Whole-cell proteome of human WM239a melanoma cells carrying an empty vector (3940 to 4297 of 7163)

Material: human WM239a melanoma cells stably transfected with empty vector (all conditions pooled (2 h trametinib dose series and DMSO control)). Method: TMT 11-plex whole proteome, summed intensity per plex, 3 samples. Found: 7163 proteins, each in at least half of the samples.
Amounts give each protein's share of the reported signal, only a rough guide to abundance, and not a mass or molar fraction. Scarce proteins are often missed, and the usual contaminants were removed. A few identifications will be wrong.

- KAT2B (Histone acetyltransferase KAT2B) [12 ppm]
- SMAD4 (Mothers against decapentaplegic homolog 4) [12 ppm]
- FOLH1/FOLH1B (Glutamate carboxypeptidase 2) [12 ppm]
- TMEM97 (Sigma intracellular receptor 2) [12 ppm]
- WIPF1 (WAS/WASL-interacting protein family member 1) [12 ppm]
- ARPIN (Arpin) [12 ppm]
- RPUSD3 (Mitochondrial mRNA pseudouridine synthase RPUSD3) [12 ppm]
- BRAF (Serine/threonine-protein kinase B-raf) [12 ppm]
- EXT2 (Exostosin-2) [12 ppm]
- ZNF148 (Zinc finger protein 148) [12 ppm]
- UBAC2 (Ubiquitin-associated domain-containing protein 2) [12 ppm]
- WAPL (Wings apart-like protein homolog) [12 ppm]
- RNF31 (E3 ubiquitin-protein ligase RNF31) [12 ppm]
- CRYBG3 (Very large A-kinase anchor protein) [12 ppm]
- NELFCD (Negative elongation factor C/D) [12 ppm]
- CEP131 (Centrosomal protein of 131 kDa) [12 ppm]
- ZEB2 (Zinc finger E-box-binding homeobox 2) [12 ppm]
- PIP4P2 (Type 2 phosphatidylinositol 4,5-bisphosphate 4-phosphatase) [12 ppm]
- POLR3A (DNA-directed RNA polymerase III subunit RPC1) [12 ppm]
- RPP30 (Ribonuclease P protein subunit p30) [12 ppm]
- WDR48 (WD repeat-containing protein 48) [12 ppm]
- MIEF1 (Mitochondrial dynamics protein MIEF1) [12 ppm]
- BCL10 (B-cell lymphoma/leukemia 10) [12 ppm]
- HTRA2 (Serine protease HTRA2, mitochondrial) [12 ppm]
- FASTKD1 (FAST kinase domain-containing protein 1, mitochondrial) [12 ppm]
- NT5C2 (Cytosolic purine 5'-nucleotidase) [12 ppm]
- PNP (Purine nucleoside phosphorylase) [12 ppm]
- CASP4 (Caspase-4) [12 ppm]
- LRCH3 (DISP complex protein LRCH3) [12 ppm]
- EP400 (E1A-binding protein p400) [12 ppm]
- ARNT2 (Aryl hydrocarbon receptor nuclear translocator 2) [12 ppm, detected in 2 of 3]
- SDE2 (Splicing regulator SDE2) [12 ppm]
- IGSF8 (Immunoglobulin superfamily member 8) [12 ppm]
- ATAD3B (ATPase family AAA domain-containing protein 3B) [12 ppm]
- TSPAN14 (Tetraspanin-14) [12 ppm]
- MLLT1 (Protein ENL) [12 ppm]
- BAIAP2L1 (BAR/IMD domain-containing adapter protein 2-like 1) [12 ppm]
- PPIC (Peptidyl-prolyl cis-trans isomerase C) [12 ppm]
- SLC12A9 (Solute carrier family 12 member 9) [12 ppm]
- CFDP1 (Craniofacial development protein 1) [12 ppm]
- BAZ1A (Bromodomain adjacent to zinc finger domain protein 1A) [12 ppm]
- ACP6 (Lysophosphatidic acid phosphatase type 6) [12 ppm]
- RAB22A (Ras-related protein Rab-22A) [12 ppm]
- MRPL35 (Large ribosomal subunit protein bL35m) [12 ppm]
- CISD1 (CDGSH iron-sulfur domain-containing protein 1) [12 ppm]
- EEFSEC (Selenocysteine-specific elongation factor) [12 ppm]
- CLYBL (Citramalyl-CoA lyase, mitochondrial) [12 ppm]
- ERI1 (3'-5' exoribonuclease 1) [12 ppm]
- CAPS (Calcyphosin) [12 ppm]
- ERGIC2 (Endoplasmic reticulum-Golgi intermediate compartment protein 2) [12 ppm]
- PIP4K2A (Phosphatidylinositol 5-phosphate 4-kinase type-2 alpha) [12 ppm]
- VANGL1 (Vang-like protein 1) [12 ppm]
- KNOP1 (Lysine-rich nucleolar protein 1) [12 ppm]
- SIL1 (Nucleotide exchange factor SIL1) [12 ppm]
- TBC1D24 (TBC1 domain family member 24) [12 ppm]
- DPH6 (Diphthine--ammonia ligase) [12 ppm]
- TGFBRAP1 (Transforming growth factor-beta receptor-associated protein 1) [12 ppm]
- NFKBIB (NF-kappa-B inhibitor beta) [12 ppm]
- NUDT19 (Acyl-coenzyme A diphosphatase NUDT19) [12 ppm]
- RBPJ (Recombining binding protein suppressor of hairless) [12 ppm]
- OXR1 (Oxidation resistance protein 1) [12 ppm]
- ERBB3 (Receptor tyrosine-protein kinase erbB-3) [12 ppm]
- SCRN3 (Secernin-3) [12 ppm]
- SHCBP1 (SHC SH2 domain-binding protein 1) [12 ppm]
- POLR2K (DNA-directed RNA polymerases I, II, and III subunit RPABC4) [12 ppm]
- SLC39A6 (Zinc transporter ZIP6) [12 ppm]
- POLR2D (DNA-directed RNA polymerase II subunit RPB4) [12 ppm]
- UTP3 (Something about silencing protein 10) [12 ppm]
- LMAN2L (VIP36-like protein) [12 ppm]
- DNPH1 (5-hydroxymethyl-dUMP N-hydrolase) [12 ppm]
- PRMT7 (Protein arginine N-methyltransferase 7) [12 ppm]
- FABP3 (Fatty acid-binding protein, heart) [12 ppm]
- TMEM9 (Proton-transporting V-type ATPase complex assembly regulator TMEM9) [12 ppm]
- DYNLT1 (Dynein light chain Tctex-type 1) [11 ppm]
- MOXD1 (DBH-like monooxygenase protein 1) [11 ppm]
- ATRAID (All-trans retinoic acid-induced differentiation factor) [11 ppm]
- MED20 (Mediator of RNA polymerase II transcription subunit 20) [11 ppm]
- QTRT1 (Queuine tRNA-ribosyltransferase catalytic subunit 1) [11 ppm]
- SZRD1 (SUZ RNA-binding domain-containing) [11 ppm]
- ERCC6L (DNA excision repair protein ERCC-6-like) [11 ppm]
- ZNF24 (Zinc finger protein 24) [11 ppm]
- URB2 (Unhealthy ribosome biogenesis protein 2 homolog) [11 ppm]
- HMGN4 (High mobility group nucleosome-binding domain-containing protein 4) [11 ppm]
- PDCD4 (Programmed cell death protein 4) [11 ppm]
- SLC35F6 (Solute carrier family 35 member F6) [11 ppm]
- WRNIP1 (ATPase WRNIP1) [11 ppm]
- HDAC3 (Histone deacetylase 3) [11 ppm]
- KIF3B (Kinesin-like protein KIF3B) [11 ppm]
- TONSL (Tonsoku-like protein) [11 ppm]
- ABCB10 (ATP-binding cassette sub-family B member 10, mitochondrial) [11 ppm]
- DDX50 (ATP-dependent RNA helicase DDX50) [11 ppm]
- IFIT3 (Interferon-induced protein with tetratricopeptide repeats 3) [11 ppm]
- ACP2 (Lysosomal acid phosphatase) [11 ppm]
- MRTFB (Myocardin-related transcription factor B) [11 ppm]
- SMG8 (Nonsense-mediated mRNA decay factor SMG8) [11 ppm]
- PLEKHA4 (Pleckstrin homology domain-containing family A member 4) [11 ppm]
- RIOK1 (Serine/threonine-protein kinase RIO1) [11 ppm]
- APAF1 (Apoptotic protease-activating factor 1) [11 ppm]
- CDK5RAP2 (CDK5 regulatory subunit-associated protein 2) [11 ppm]
- H1-1 (Histone H1.1) [11 ppm]
- RSRC2 (Arginine/serine-rich coiled-coil protein 2) [11 ppm]
- PLCB1 (1-phosphatidylinositol 4,5-bisphosphate phosphodiesterase beta-1) [11 ppm]
- DUSP12 (Dual specificity protein phosphatase 12) [11 ppm]
- CAMK4 (Calcium/calmodulin-dependent protein kinase type IV) [11 ppm]
- PRKCI (Protein kinase C iota type) [11 ppm]
- CHM (Rab proteins geranylgeranyltransferase component A 1) [11 ppm]
- MPP1 (55 kDa erythrocyte membrane protein) [11 ppm]
- TMED1 (Transmembrane emp24 domain-containing protein 1) [11 ppm]
- TOM1L1 (TOM1-like protein 1) [11 ppm]
- MAPKAPK5 (MAP kinase-activated protein kinase 5) [11 ppm]
- MGAT5 (Alpha-1,6-mannosylglycoprotein 6-beta-N-acetylglucosaminyltransferase A) [11 ppm]
- POLD2 (DNA polymerase delta subunit 2) [11 ppm]
- YTHDC2 (3'-5' RNA helicase YTHDC2) [11 ppm]
- CHAF1B (Chromatin assembly factor 1 subunit B) [11 ppm]
- FADS1 (Acyl-CoA (8-3)-desaturase) [11 ppm]
- TBC1D10A (TBC1 domain family member 10A) [11 ppm]
- ZFP91 (E3 ubiquitin-protein ligase ZFP91) [11 ppm]
- CNRIP1 (CB1 cannabinoid receptor-interacting protein 1) [11 ppm]
- PHF2 (Lysine-specific demethylase PHF2) [11 ppm]
- CMTM6 (CKLF-like MARVEL transmembrane domain-containing protein 6) [11 ppm]
- TNFRSF10B (Tumor necrosis factor receptor superfamily member 10B) [11 ppm]
- SLAIN2 (SLAIN motif-containing protein 2) [11 ppm]
- REEP4 (Receptor expression-enhancing protein 4) [11 ppm]
- GSK3A (Glycogen synthase kinase-3 alpha) [11 ppm]
- CNOT4 (CCR4-NOT transcription complex subunit 4) [11 ppm]
- ODR4 (Protein odr-4 homolog) [11 ppm]
- PRKD1 (Serine/threonine-protein kinase D1) [11 ppm]
- AGMO (Alkylglycerol monooxygenase) [11 ppm]
- SPG11 (Spatacsin) [11 ppm]
- NAA20 (N-alpha-acetyltransferase 20) [11 ppm]
- DERL2 (Derlin-2) [11 ppm]
- FAT3 (Protocadherin Fat 3) [11 ppm]
- DMXL2 (DmX-like protein 2) [11 ppm]
- COMMD6 (COMM domain-containing protein 6) [11 ppm]
- LAMTOR2 (Ragulator complex protein LAMTOR2) [11 ppm]
- SPAST (Spastin) [11 ppm]
- ADA (Adenosine deaminase) [11 ppm]
- MED17 (Mediator of RNA polymerase II transcription subunit 17) [11 ppm]
- ARID4B (AT-rich interactive domain-containing protein 4B) [11 ppm]
- DHTKD1 (2-oxoadipate dehydrogenase complex component E1) [11 ppm]
- ACAA2 (3-ketoacyl-CoA thiolase, mitochondrial) [11 ppm]
- CASC3 (Protein CASC3) [11 ppm]
- THOC6 (THO complex subunit 6) [11 ppm]
- CBX8 (Chromobox protein homolog 8) [11 ppm]
- RBM42 (RNA-binding protein 42) [11 ppm]
- COMMD4 (COMM domain-containing protein 4) [11 ppm]
- RGPD3 (RanBP2-like and GRIP domain-containing protein 3) [11 ppm]
- VPS35L (VPS35 endosomal protein-sorting factor-like) [11 ppm]
- PAFAH1B2 (Platelet-activating factor acetylhydrolase IB subunit alpha2) [11 ppm, detected in 2 of 3]
- RPP25 (Ribonuclease P protein subunit p25) [11 ppm]
- COMMD3 (COMM domain-containing protein 3) [11 ppm]
- EZH2 (Histone-lysine N-methyltransferase EZH2) [11 ppm]
- MRPS33 (Small ribosomal subunit protein mS33) [11 ppm]
- SBF1 (Myotubularin-related protein 5) [11 ppm]
- NCK1 (SH2/SH3 adapter protein NCK1) [11 ppm]
- CIAO2B (Cytosolic iron-sulfur assembly component 2B) [11 ppm]
- CLEC3B (Tetranectin) [11 ppm]
- PTPN2 (Tyrosine-protein phosphatase non-receptor type 2) [11 ppm]
- RPRD2 (Regulation of nuclear pre-mRNA domain-containing protein 2) [11 ppm]
- MTMR9 (Myotubularin-related protein 9) [11 ppm]
- AFAP1L1 (Actin filament-associated protein 1-like 1) [11 ppm]
- RPF1 (Ribosome production factor 1) [11 ppm]
- MED16 (Mediator of RNA polymerase II transcription subunit 16) [11 ppm]
- PRAF2 (PRA1 family protein 2) [11 ppm]
- AP3M2 (AP-3 complex subunit mu-2) [11 ppm]
- QPRT (Nicotinate-nucleotide pyrophosphorylase [carboxylating]) [11 ppm]
- USP19 (Ubiquitin carboxyl-terminal hydrolase 19) [11 ppm]
- PSMB10 (Proteasome subunit beta type-10) [11 ppm]
- BUB1B (Mitotic checkpoint serine/threonine-protein kinase BUB1 beta) [11 ppm]
- MRPL10 (Large ribosomal subunit protein uL10m) [11 ppm]
- RNASET2 (Ribonuclease T2) [11 ppm]
- PLAT (Tissue-type plasminogen activator) [11 ppm]
- SCFD2 (Sec1 family domain-containing protein 2) [11 ppm]
- TRMT11 (tRNA (guanine(10)-N(2))-methyltransferase TRMT11) [11 ppm]
- DNAJB14 (DnaJ homolog subfamily B member 14) [11 ppm]
- PDF (Peptide deformylase, mitochondrial) [11 ppm]
- EML3 (Echinoderm microtubule-associated protein-like 3) [11 ppm]
- VIPAS39 (Spermatogenesis-defective protein 39 homolog) [11 ppm]
- TRABD (TraB domain-containing protein) [11 ppm]
- AFAP1 (Actin filament-associated protein 1) [11 ppm]
- RBM45 (RNA-binding protein 45) [11 ppm]
- FOXK2 (Forkhead box protein K2) [11 ppm]
- MCUR1 (Mitochondrial calcium uniporter regulator 1) [11 ppm]
- TRAPPC12 (Trafficking protein particle complex subunit 12) [11 ppm]
- TIMM23/TIMM23B (Mitochondrial import inner membrane translocase subunit Tim23) [11 ppm]
- CHCHD2/CHCHD2P9 (Coiled-coil-helix-coiled-coil-helix domain-containing protein 2) [11 ppm]
- SPC25 (Kinetochore protein Spc25) [11 ppm]
- TRAPPC1 (Trafficking protein particle complex subunit 1) [11 ppm]
- TAP1 (Antigen peptide transporter 1) [11 ppm]
- PLGRKT (Plasminogen receptor (KT)) [11 ppm]
- PIGO (GPI ethanolamine phosphate transferase 3, catalytic subunit) [11 ppm]
- ZMAT2 (Zinc finger matrin-type protein 2) [11 ppm]
- CDK5RAP1 (Mitochondrial tRNA methylthiotransferase CDK5RAP1) [10 ppm]
- TST (Thiosulfate sulfurtransferase) [10 ppm]
- NAB2 (NGFI-A-binding protein 2) [10 ppm]
- TBCEL (Tubulin-specific chaperone cofactor E-like protein) [10 ppm]
- FRMD8 (FERM domain-containing protein 8) [10 ppm]
- EIPR1 (EARP and GARP complex-interacting protein 1) [10 ppm]
- AFF4 (AF4/FMR2 family member 4) [10 ppm]
- AAMDC (Mth938 domain-containing protein) [10 ppm]
- MEAK7 (MTOR-associated protein MEAK7) [10 ppm]
- ARFIP2 (Arfaptin-2) [10 ppm]
- SSH3 (Protein phosphatase Slingshot homolog 3) [10 ppm]
- SPC24 (Kinetochore protein Spc24) [10 ppm]
- DBT (Lipoamide acyltransferase component of branched-chain alpha-keto acid dehydrogenase complex, mitochondrial) [10 ppm]
- PHF23 (PHD finger protein 23) [10 ppm]
- ACSF3 (Malonate--CoA ligase ACSF3, mitochondrial) [10 ppm]
- ARG2 (Arginase-2, mitochondrial) [10 ppm]
- MAP4K5 (Mitogen-activated protein kinase kinase kinase kinase 5) [10 ppm]
- PMP2 (Myelin P2 protein) [10 ppm]
- TTN (Titin) [10 ppm]
- PLD3 (5'-3' exonuclease PLD3) [10 ppm]
- METTL1 (tRNA (guanine-N(7)-)-methyltransferase) [10 ppm]
- TRIM26 (Tripartite motif-containing protein 26) [10 ppm]
- D2HGDH (D-2-hydroxyglutarate dehydrogenase, mitochondrial) [10 ppm]
- RABL3 (Rab-like protein 3) [10 ppm]
- FHIP2A (FHF complex subunit HOOK interacting protein 2A) [10 ppm]
- YIPF6 (Protein YIPF6) [10 ppm]
- CDKN2AIPNL (CDKN2AIP N-terminal-like protein) [10 ppm]
- DPM3 (Dolichol-phosphate mannosyltransferase subunit 3) [10 ppm]
- PRKRIP1 (PRKR-interacting protein 1) [10 ppm]
- ABCC4 (ATP-binding cassette sub-family C member 4) [10 ppm]
- POLR1G (DNA-directed RNA polymerase I subunit RPA34) [10 ppm]
- MGLL (Monoglyceride lipase) [10 ppm]
- SEMA3B (Semaphorin-3B) [10 ppm]
- IRF2BP1 (Interferon regulatory factor 2-binding protein 1) [10 ppm]
- DMAC2L (ATP synthase subunit s, mitochondrial) [10 ppm]
- RAB24 (Ras-related protein Rab-24) [10 ppm]
- KCTD10 (BTB/POZ domain-containing adapter for CUL3-mediated RhoA degradation protein 3) [10 ppm]
- ANKRD13A (Ankyrin repeat domain-containing protein 13A) [10 ppm]
- NUDT12 (NAD-capped RNA hydrolase NUDT12) [10 ppm]
- NGRN (Neugrin) [10 ppm]
- PANK4 (4'-phosphopantetheine phosphatase) [10 ppm]
- BABAM2 (BRISC and BRCA1-A complex member 2) [10 ppm]
- CHPF (Chondroitin sulfate synthase 2) [10 ppm]
- NELFA (Negative elongation factor A) [10 ppm]
- NUMB (Protein numb homolog) [10 ppm]
- RABGGTB (Geranylgeranyl transferase type-2 subunit beta) [10 ppm]
- TLK2 (Serine/threonine-protein kinase tousled-like 2) [10 ppm]
- SS18 (Protein SSXT) [10 ppm]
- GSTT2/GSTT2B (Glutathione S-transferase theta-2) [10 ppm]
- ATXN7L3B (Ataxin-7-like protein 3B) [10 ppm]
- TMED3 (Transmembrane emp24 domain-containing protein 3) [10 ppm]
- RPS19BP1 (Active regulator of SIRT1) [10 ppm]
- PSMG3 (Proteasome assembly chaperone 3) [10 ppm]
- STX5 (Syntaxin-5) [10 ppm]
- PIEZO1 (Piezo-type mechanosensitive ion channel component 1) [10 ppm]
- TACC3 (Transforming acidic coiled-coil-containing protein 3) [9.9 ppm]
- NUP42 (Nucleoporin NUP42) [9.9 ppm]
- LAMTOR4 (Ragulator complex protein LAMTOR4) [9.9 ppm, detected in 2 of 3]
- GTF2H2C/GTF2H2 (General transcription factor IIH subunit 2-like protein) [9.9 ppm]
- MKLN1 (Muskelin) [9.9 ppm]
- BAZ2A (Bromodomain adjacent to zinc finger domain protein 2A) [9.9 ppm]
- NDUFAF7 (Protein arginine methyltransferase NDUFAF7, mitochondrial) [9.9 ppm]
- TIMM29 (Mitochondrial import inner membrane translocase subunit Tim29) [9.9 ppm]
- THG1L (Probable tRNA(His) guanylyltransferase) [9.9 ppm]
- ADGRA2 (Adhesion G protein-coupled receptor A2) [9.9 ppm, detected in 2 of 3]
- MACO1 (Macoilin) [9.9 ppm]
- DYNC2H1 (Cytoplasmic dynein 2 heavy chain 1) [9.9 ppm]
- AURKA (Aurora kinase A) [9.9 ppm]
- UNC119B (Protein unc-119 homolog B) [9.9 ppm]
- HSBP1 (Heat shock factor-binding protein 1) [9.9 ppm, detected in 2 of 3]
- LRWD1 (Leucine-rich repeat and WD repeat-containing protein 1) [9.9 ppm]
- DCAF8 (DDB1- and CUL4-associated factor 8) [9.8 ppm]
- NMI (N-myc-interactor) [9.8 ppm]
- ZNFX1 (NFX1-type zinc finger-containing protein 1) [9.8 ppm]
- SMC5 (Structural maintenance of chromosomes protein 5) [9.8 ppm]
- ANKRD54 (Ankyrin repeat domain-containing protein 54) [9.8 ppm]
- NADK2 (NAD kinase 2, mitochondrial) [9.8 ppm]
- KLC4 (Kinesin light chain 4) [9.8 ppm]
- RHOBTB3 (Rho-related BTB domain-containing protein 3) [9.8 ppm]
- GTF2B (Transcription initiation factor IIB) [9.8 ppm]
- PPP1R21 (Protein phosphatase 1 regulatory subunit 21) [9.8 ppm]
- DLGAP4 (Disks large-associated protein 4) [9.8 ppm]
- ZNF512 (Zinc finger protein 512) [9.8 ppm]
- AK4 (Adenylate kinase 4, mitochondrial) [9.8 ppm]
- RAB29 (Ras-related protein Rab-7L1) [9.7 ppm]
- INPP5K (Inositol polyphosphate 5-phosphatase K) [9.7 ppm]
- COQ8B (Atypical kinase COQ8B, mitochondrial) [9.7 ppm]
- STK11IP (Serine/threonine-protein kinase 11-interacting protein) [9.7 ppm]
- XPR1 (Solute carrier family 53 member 1) [9.7 ppm]
- PLAUR (Urokinase plasminogen activator surface receptor) [9.7 ppm, detected in 2 of 3]
- PUDP (Pseudouridine-5'-phosphatase) [9.7 ppm]
- BRCC3 (Lys-63-specific deubiquitinase BRCC36) [9.7 ppm]
- MCM3AP (Germinal-center associated nuclear protein) [9.7 ppm]
- RDH13 (Retinol dehydrogenase 13) [9.7 ppm]
- VGF (Neurosecretory protein VGF) [9.7 ppm]
- ACBD6 (Acyl-CoA-binding domain-containing protein 6) [9.7 ppm]
- AKR1C3/AKR1C1/AKR1C4 (Aldo-keto reductase family 1 member C3) [9.6 ppm]
- NFXL1 (NF-X1-type zinc finger protein NFXL1) [9.6 ppm]
- SYVN1 (E3 ubiquitin-protein ligase synoviolin) [9.6 ppm]
- MED23 (Mediator of RNA polymerase II transcription subunit 23) [9.6 ppm]
- SLC7A11 (Cystine/glutamate transporter) [9.6 ppm]
- F11R (Junctional adhesion molecule A) [9.6 ppm]
- MEF2D (Myocyte-specific enhancer factor 2D) [9.6 ppm]
- MED1 (Mediator of RNA polymerase II transcription subunit 1) [9.6 ppm]
- JMJD6 (Bifunctional arginine demethylase and lysyl-hydroxylase JMJD6) [9.6 ppm]
- RHPN2/RHPN2P1 (Rhophilin-2) [9.6 ppm]
- SP3 (Transcription factor Sp3) [9.6 ppm]
- DPY30 (Protein dpy-30 homolog) [9.6 ppm]
- RNASEL (2-5A-dependent ribonuclease) [9.6 ppm]
- SLC30A9 (Proton-coupled zinc antiporter SLC30A9, mitochondrial) [9.6 ppm]
- ASDURF (ASNSD1 upstream open reading frame protein) [9.6 ppm]
- ATG9A (Autophagy-related protein 9A) [9.6 ppm]
- ACSF2 (Medium-chain acyl-CoA ligase ACSF2, mitochondrial) [9.6 ppm]
- NPAT (Protein NPAT) [9.5 ppm]
- DEGS1 (Sphingolipid delta(4)-desaturase DES1) [9.5 ppm]
- CKAP2 (Cytoskeleton-associated protein 2) [9.5 ppm]
- CWF19L1 (CWF19-like protein 1) [9.5 ppm]
- ARHGAP12 (Rho GTPase-activating protein 12) [9.5 ppm]
- RSBN1 (Lysine-specific demethylase 9) [9.5 ppm]
- SFSWAP (Splicing factor, suppressor of white-apricot homolog) [9.5 ppm]
- AMFR (E3 ubiquitin-protein ligase AMFR) [9.5 ppm]
- COMMD10 (COMM domain-containing protein 10) [9.5 ppm]
- PCLAF (PCNA-associated factor) [9.5 ppm]
- ACSS2 (Acetyl-coenzyme A synthetase, cytoplasmic) [9.5 ppm]
- STEAP3 (Metalloreductase STEAP3) [9.5 ppm]
- NRM (Nurim) [9.5 ppm]
- POLR1D (DNA-directed RNA polymerases I and III subunit RPAC2) [9.5 ppm]
- CNOT10 (CCR4-NOT transcription complex subunit 10) [9.4 ppm]
- DIAPH3 (Protein diaphanous homolog 3) [9.4 ppm]
- PRKCA (Protein kinase C alpha type) [9.4 ppm]
- PACS1 (Phosphofurin acidic cluster sorting protein 1) [9.4 ppm]
- PRPF39 (Pre-mRNA-processing factor 39) [9.4 ppm]
- ERF (ETS domain-containing transcription factor ERF) [9.4 ppm]
- SLC1A3 (Excitatory amino acid transporter 1) [9.4 ppm]
- XPC (DNA repair protein complementing XP-C cells) [9.4 ppm]
- KIF20A (Kinesin-like protein KIF20A) [9.4 ppm]
- WDR55 (WD repeat-containing protein 55) [9.4 ppm]
- UGT8 (2-hydroxyacylsphingosine 1-beta-galactosyltransferase) [9.4 ppm]
- TTC17 (Tetratricopeptide repeat protein 17) [9.4 ppm]
- FBXL18 (F-box/LRR-repeat protein 18) [9.4 ppm]
- DMAP1 (DNA methyltransferase 1-associated protein 1) [9.4 ppm]
- CANT1 (Soluble calcium-activated nucleotidase 1) [9.3 ppm]
- CHD3 (Chromodomain-helicase-DNA-binding protein 3) [9.3 ppm]
- MOSPD2 (Motile sperm domain-containing protein 2) [9.3 ppm]
- STK3 (Serine/threonine-protein kinase 3) [9.3 ppm]
- ACBD5 (Acyl-CoA-binding domain-containing protein 5) [9.3 ppm]
- RRP36 (Ribosomal RNA processing protein 36 homolog) [9.3 ppm]
- ROBO1 (Roundabout homolog 1) [9.3 ppm]
- NOP9 (Nucleolar protein 9) [9.3 ppm]
- CARD19 (Caspase recruitment domain-containing protein 19) [9.3 ppm]
- CNOT11 (CCR4-NOT transcription complex subunit 11) [9.3 ppm]
- SMG7 (Nonsense-mediated mRNA decay factor SMG7) [9.3 ppm]
- ACYP1 (Acylphosphatase-1) [9.3 ppm]
- CCPG1 (Cell cycle progression protein 1) [9.3 ppm]
- COMMD1 (COMM domain-containing protein 1) [9.3 ppm]
- INTS4 (Integrator complex subunit 4) [9.2 ppm]
- ALG6 (Dolichyl pyrophosphate Man9GlcNAc2 alpha-1,3-glucosyltransferase) [9.2 ppm]
- ZNRD2 (Protein ZNRD2) [9.2 ppm]
- CRIP2 (Cysteine-rich protein 2) [9.2 ppm]
- PARVB (Beta-parvin) [9.2 ppm]
- SLC4A7 (Sodium bicarbonate cotransporter 3) [9.2 ppm]
- CD99 (CD99 antigen) [9.2 ppm]
- BCKDHB (2-oxoisovalerate dehydrogenase subunit beta, mitochondrial) [9.2 ppm]
- USP40 (Ubiquitin carboxyl-terminal hydrolase 40) [9.2 ppm]
- MYEF2 (Myelin expression factor 2) [9.2 ppm]
- C2orf49 (Ashwin) [9.2 ppm]